## Pseudomonas aeruginosa rlmL, Ribosomal RNA large subunit methyltransferase K/L

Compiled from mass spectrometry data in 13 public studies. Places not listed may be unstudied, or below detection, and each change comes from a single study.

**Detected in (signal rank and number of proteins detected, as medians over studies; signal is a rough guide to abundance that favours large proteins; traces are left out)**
  cultured cells (Pseudomonas aeruginosa with Pseudomonas phage phiKZ)	rank 600 of 3000 (2 studies, 470 to 740)
  cultured cells (Pseudomonas aeruginosa with Pseudomonas phage WCHPA-P1)	rank 790 of 3400 (1 study)
  cultured cells	rank 1000 of 2800 (10 studies, middle half 860 to 1400)
  intracellular in epithelial cells (Pseudomonas aeruginosa with Homo sapiens)	rank 2200 of 4200 (1 study)

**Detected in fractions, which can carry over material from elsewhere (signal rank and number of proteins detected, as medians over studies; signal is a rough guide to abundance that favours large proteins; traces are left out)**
  cultured cells, extracellular vesicles	rank 470 of 1800 (1 study)